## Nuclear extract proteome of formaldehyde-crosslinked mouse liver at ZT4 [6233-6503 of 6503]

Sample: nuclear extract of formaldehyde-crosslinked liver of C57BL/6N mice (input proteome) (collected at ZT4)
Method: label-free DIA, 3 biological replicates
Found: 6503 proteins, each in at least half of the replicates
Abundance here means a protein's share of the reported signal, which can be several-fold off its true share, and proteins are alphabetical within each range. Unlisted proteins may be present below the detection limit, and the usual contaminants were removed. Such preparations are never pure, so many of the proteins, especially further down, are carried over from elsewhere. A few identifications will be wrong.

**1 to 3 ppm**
Gene	Protein
2410002F23Rik	Isoform of Q3TE80, RIKEN cDNA 2410002F23 gene
Aar2	Protein AAR2 homolog
Abcb10	ATP-binding cassette sub-family B member 10, mitochondrial
Abcb8	Mitochondrial potassium channel ATP-binding subunit
Ablim2	Actin-binding LIM protein 2
Abtb2	Ankyrin repeat and BTB/POZ domain-containing protein 2
Adamtsl4	ADAMTS-like protein 4
Alg14	UDP-N-acetylglucosamine transferase subunit ALG14
Ap4e1	AP-4 complex subunit epsilon-1
Ap5b1	AP-5 complex subunit beta-1
Ap5z1	AP-5 complex subunit zeta-1
Aplf	Aprataxin and PNK-like factor
Arb2a	Cotranscriptional regulator ARB2A
Arhgap27	Rho GTPase-activating protein 27
Armh3	Armadillo-like helical domain-containing protein 3
Atg13	Autophagy-related protein 13
Atp2c1	Calcium-transporting ATPase type 2C member 1
Avl9	Late secretory pathway protein AVL9 homolog
B3galt6	Beta-1,3-galactosyltransferase 6
Bach1	Transcription regulator protein BACH1
Bicral	BRD4-interacting chromatin-remodeling complex-associated protein-like
Bloc1s1	Biogenesis of lysosome-related organelles complex 1 subunit 1
Bltp1	Bridge-like lipid transfer protein family member 1
Bltp2	Bridge-like lipid transfer protein family member 2
Bscl2	Seipin
C1ra	Complement C1r-A subcomponent
Cadm3	Cell adhesion molecule 3
Camk1d	Calcium/calmodulin-dependent protein kinase type 1D
Camlg	Guided entry of tail-anchored proteins factor CAMLG
Camsap2	Calmodulin-regulated spectrin-associated protein 2
Ccl6	C-C motif chemokine 6
Cdadc1	Cytidine and dCMP deaminase domain-containing protein 1
Cdc34	Ubiquitin-conjugating enzyme E2 R1
Cdr2l	Cerebellar degeneration-related protein 2-like
Cep68	Centrosomal protein of 68 kDa
Chia	Acidic mammalian chitinase
Chst14	Carbohydrate sulfotransferase 14
Cibar1	CBY1-interacting BAR domain-containing protein 1
Cmtm6	CKLF-like MARVEL transmembrane domain-containing protein 6
Cnnm4	Metal transporter CNNM4
Coch	Cochlin
Col6a5	Collagen alpha-5(VI) chain
Csf1r	Macrophage colony-stimulating factor 1 receptor
Cxcl12	Stromal cell-derived factor 1
Cyp2c65	Cytochrome P450, family 2, subfamily c, polypeptide 65
Cyp2j9	Cytochrome P450 CYP2J9
Dcp2	m7GpppN-mRNA hydrolase
Dcun1d5	DCN1-like protein 5
Ddx19b	Isoform of Q8R3C7, RNA helicase
Dennd2a	DENN domain-containing protein 2A
Dio1	Type I iodothyronine deiodinase
Dnah9	Dynein, axonemal, heavy chain 9
Dnajc17	DnaJ homolog subfamily C member 17
Dnmt3a	DNA (cytosine-5)-methyltransferase 3A
Ear1	Eosinophil cationic protein 1
Enpp6	Glycerophosphocholine cholinephosphodiesterase ENPP6
Entpd1	Ectonucleoside triphosphate diphosphohydrolase 1
Epb41l3	Band 4.1-like protein 3
Eral1	GTPase Era, mitochondrial
Esr1	Estrogen receptor
Fbxo28	F-box only protein 28
Fbxo38	F-box only protein 38
Fto	Alpha-ketoglutarate-dependent dioxygenase FTO
Gas2l1	GAS2-like protein 1
Gas2l2	GAS2-like protein 2
Gda	Guanine deaminase
Glipr2	Golgi-associated plant pathogenesis-related protein 1
Gmeb2	Glucocorticoid modulatory element-binding protein 2
Gnl3l	Guanine nucleotide-binding protein-like 3-like protein
Gp1ba	Platelet glycoprotein Ib alpha chain
Gpatch11	G patch domain-containing protein 11
Gpbp1	Vasculin
Gpm6a	Neuronal membrane glycoprotein M6-a
Gpr107	Protein GPR107
Gramd4	GRAM domain-containing protein 4
Gtf2h4	General transcription factor IIH subunit 4
Heatr6	HEAT repeat-containing protein 6
Hmgn3	High mobility group nucleosome-binding domain-containing protein 3
Idua	Alpha-L-iduronidase
Ier3ip1	Immediate early response 3-interacting protein 1
Ifrd2	Interferon-related developmental regulator 2
Itfg2	KICSTOR complex protein ITFG2
Kansl2	KAT8 regulatory NSL complex subunit 2
Kdm5c	Lysine-specific demethylase 5C
Klc3	Kinesin light chain 3
Klhdc2	Kelch domain-containing protein 2
Klhdc4	Kelch domain-containing protein 4
Klhl9	Kelch-like protein 9
Kmt2b	Histone-lysine N-methyltransferase 2B
Ksr1	Kinase suppressor of Ras 1
Kxd1	KxDL motif-containing protein 1
Lacc1	Purine nucleoside phosphorylase LACC1
Lin37	Protein lin-37 homolog
Lmod1	Leiomodin-1
Lpxn	Leupaxin
Ltbp4	Latent-transforming growth factor beta-binding protein 4
Ltbr	Tumor necrosis factor receptor superfamily member 3
Lyve1	Lymphatic vessel endothelial hyaluronic acid receptor 1
Lzic	Protein LZIC
Madd	MAP kinase-activating death domain protein
Mdm1	Nuclear protein MDM1
Mettl16	RNA N(6)-adenosine-methyltransferase METTL16
Mgrn1	E3 ubiquitin-protein ligase MGRN1
Mical2	[F-actin]-monooxygenase MICAL2
Mkln1	Muskelin
Mnt	Max-binding protein MNT
Morc2a	ATPase MORC2A
Mrm3	rRNA methyltransferase 3, mitochondrial
Mto1	5-taurinomethyluridine-[tRNA] synthase subunit MTO1, mitochondrial
Mxra8	Matrix remodeling-associated protein 8
Myo1f	Unconventional myosin-If
Myo9a	Unconventional myosin-IXa
Nfx1	Transcriptional repressor NF-X1
Nol12	Nucleolar protein 12
Nol9	Polynucleotide 5'-hydroxyl-kinase NOL9
Nos3	Nitric oxide synthase 3
Nr1h4	Bile acid receptor
Nrm	Nurim
Nufip1	FMR1-interacting protein NUFIP1
Oasl2	2'-5'-oligoadenylate synthase-like protein 2
Obp1a	Odorant-binding protein 1a
Ovca2	Esterase OVCA2
P33monox	Putative monooxygenase p33MONOX
Pabir1	P2R1A-PPP2R2A-interacting phosphatase regulator 1
Papola	Poly(A) polymerase alpha
Per1	Period circadian protein homolog 1
Pgs1	CDP-diacylglycerol--glycerol-3-phosphate 3-phosphatidyltransferase, mitochondrial
Pigb	GPI alpha-1,2-mannosyltransferase 3
Pknox2	Homeobox protein PKNOX2
Plekha8	Pleckstrin homology domain-containing family A member 8
Plekhg5	Pleckstrin homology domain-containing family G member 5
Plpp1	Phospholipid phosphatase 1
Pltp	Phospholipid transfer protein
Podn	Podocan
Polr3a	DNA-directed RNA polymerase subunit
Ppic	Peptidyl-prolyl cis-trans isomerase C
Ppp1r9a	Isoform of Q7TN74, Protein phosphatase 1, regulatory subunit 9A
Ppp2r3a	3222402P14Rik protein
Ppp3cb	Serine/threonine-protein phosphatase 2B catalytic subunit beta isoform
Prex1	Phosphatidylinositol 3,4,5-trisphosphate-dependent Rac exchanger 1 protein
Psen2	Presenilin-2
Psmg2	Proteasome assembly chaperone 2
Psph	Phosphoserine phosphatase
Ptpn2	Tyrosine-protein phosphatase non-receptor type 2
R3hdm2	R3H domain-containing protein 2
Rbm4	RNA-binding protein 4
Rcbtb1	RCC1 and BTB domain-containing protein 1
Rit1	GTP-binding protein Rit1
Rlim	E3 ubiquitin-protein ligase RLIM
Rpia	Ribose-5-phosphate isomerase
Runx2	Runt-related transcription factor 2
Ryr1	Ryanodine receptor 1
Ryr2	Ryanodine receptor 2
Scarf1	Scavenger receptor class F member 1
Secisbp2l	Selenocysteine insertion sequence-binding protein 2-like
Sh3bp2	SH3 domain-binding protein 2
Ski	Ski oncogene
Slco1a6	Solute carrier organic anion transporter family member 1A6
Smg5	Nonsense-mediated mRNA decay factor SMG5
Smpdl3b	Acid sphingomyelinase-like phosphodiesterase 3b
Snx16	Sorting nexin-16
Snx30	Sorting nexin-30
Soat1	Sterol O-acyltransferase 1
Srek1ip1	Protein SREK1IP1
Srl	Sarcalumenin
Ssbp3	Single-stranded DNA-binding protein 3
Stap2	Signal-transducing adaptor protein 2
Stn1	CST complex subunit STN1
Syde1	Rho GTPase-activating protein SYDE1
Taf6l	TAF6-like RNA polymerase II p300/CBP-associated factor-associated factor 65 kDa subunit 6L
Taok2	Serine/threonine-protein kinase TAO2
Tbc1d12	TBC1 domain family member 12
Tceanc2	Transcription elongation factor A N-terminal and central domain-containing protein 2
Tec	Tyrosine-protein kinase Tec
Tef	Thyrotroph embryonic factor
Tmem19	Transmembrane protein 19
Tnfaip2	Tumor necrosis factor alpha-induced protein 2
Tnfaip8	Tumor necrosis factor alpha-induced protein 8
Top1mt	DNA topoisomerase I, mitochondrial
Tram2	Translocating chain-associated membrane protein 2
Trappc2l	Trafficking protein particle complex subunit 2-like protein
Trmt6	tRNA (adenine(58)-N(1))-methyltransferase non-catalytic subunit TRM6
Trub1	Pseudouridylate synthase TRUB1
Ttf1	Transcription termination factor 1
Tusc3	Dolichyl-diphosphooligosaccharide--protein glycosyltransferase subunit TUSC3
Uba2	SUMO-activating enzyme subunit 2
Uck2	Uridine-cytidine kinase 2
Urgcp	Up-regulator of cell proliferation
Ushbp1	Harmonin-binding protein USHBP1
Usp48	Ubiquitin carboxyl-terminal hydrolase 48
Utp3	Something about silencing protein 10
Vegfa	Vascular endothelial growth factor A, long form
Vhl	von Hippel-Lindau disease tumor suppressor
Wdfy2	WD repeat and FYVE domain-containing protein 2
Wdr44	WD repeat-containing protein 44
Wwp2	NEDD4-like E3 ubiquitin-protein ligase WWP2
Yipf6	Protein YIPF6
Zbtb17	Zinc finger and BTB domain-containing protein 17
Zc3hav1	Isoform of Q3UPF5, Zinc finger CCCH type, antiviral 1
Zfc3h1	Zinc finger, C3H1-type containing
Znf524	Zinc finger protein 524
Znf654	Zinc finger protein 654
Znhit2	Zinc finger HIT domain-containing protein 2

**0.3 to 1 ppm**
Gene	Protein
0610009B22Rik	RIKEN cDNA 0610009B22 gene
0610040J01Rik	Isoform of Q99K99, RIKEN cDNA 0610040J01 gene
Abca9	ATP-binding cassette sub-family A member 9
B4gat1	Beta-1,4-glucuronyltransferase 1
Brpf1	Peregrin
Cdc27	Cell division cycle protein 27 homolog
Cdk1	Cyclin-dependent kinase 1
Cdk8	Cyclin-dependent kinase 8
Cfap251	Cilia- and flagella-associated protein 251
Chac2	Putative glutathione-specific gamma-glutamylcyclotransferase 2
Creb3l3	Cyclic AMP-responsive element-binding protein 3-like protein 3
Cript	Cysteine-rich PDZ-binding protein
Ddx31	ATP-dependent DNA helicase DDX31
Ddx54	ATP-dependent RNA helicase DDX54
Dnajc25	DnaJ homolog subfamily C member 25
Dok1	Docking protein 1
Dph2	2-(3-amino-3-carboxypropyl)histidine synthase subunit 2
Egfl7	Epidermal growth factor-like protein 7
Epg5	Ectopic P granules protein 5 homolog
Erich3	Glutamate rich 3
Eurl	Protein EURL homolog
Fcn1	Ficolin-1
Galnt7	N-acetylgalactosaminyltransferase 7
Gdpgp1	GDP-D-glucose phosphorylase 1
Ghitm	Growth hormone-inducible transmembrane protein
Golph3l	Golgi phosphoprotein 3-like
Gzf1	GDNF-inducible zinc finger protein 1
H2-Q4	Histocompatibility 2, Q region locus 4
Hells	Lymphocyte-specific helicase
Iap	IgE-binding protein
Il18	Interleukin-18
Ldlrap1	Low density lipoprotein receptor adapter protein 1
Lyst	Lysosomal-trafficking regulator
Mllt3	Protein AF-9
Nbr1	Next to BRCA1 gene 1 protein
Nrp2	Neuropilin-2
Ntrk3	NT-3 growth factor receptor
Pdgfra	Platelet-derived growth factor receptor alpha
Pinx1	PIN2/TERF1-interacting telomerase inhibitor 1
Pip5k1a	Phosphatidylinositol 4-phosphate 5-kinase type-1 alpha
Ppp1r14a	Protein phosphatase 1 regulatory subunit 14A
Prr5	Proline-rich protein 5
Rab3il1	Guanine nucleotide exchange factor for Rab-3A
Relb	Transcription factor RelB
Rnpepl1	Aminopeptidase RNPEPL1
Rpusd2	Pseudouridylate synthase RPUSD2
Saal1	Protein SAAL1
Serinc3	Serine incorporator 3
Slbp	Histone RNA hairpin-binding protein
Slc6a12	Sodium- and chloride-dependent betaine transporter
Srd5a1	3-oxo-5-alpha-steroid 4-dehydrogenase 1
Sult2a2	Sulfotransferase 2A2
Sypl1	Synaptophysin-like protein 1
Tbc1d23	TBC1 domain family member 23
Tbc1d8	TBC1 domain family member 8
Thada	tRNA (32-2'-O)-methyltransferase regulator THADA
Tnip1	TNFAIP3-interacting protein 1
Ube2s	Ubiquitin-conjugating enzyme E2 S
Wdr53	WD repeat-containing protein 53
Wdr6	tRNA (34-2'-O)-methyltransferase regulator WDR6
Wipf3	WAS/WASL-interacting protein family member 3
Zcchc17	Zinc finger CCHC domain-containing protein 17
Zcrb1	Zinc finger CCHC-type and RNA-binding motif-containing protein 1
Zfp707	Isoform of D3Z445, Zinc finger protein 707
Znf467	Zinc finger protein 467

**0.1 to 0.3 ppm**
Gene	Protein name
Cfap418	Cilia- and flagella-associated protein 418
Snrnp25	U11/U12 small nuclear ribonucleoprotein 25 kDa protein
Trp53i11	Tumor protein p53-inducible protein 11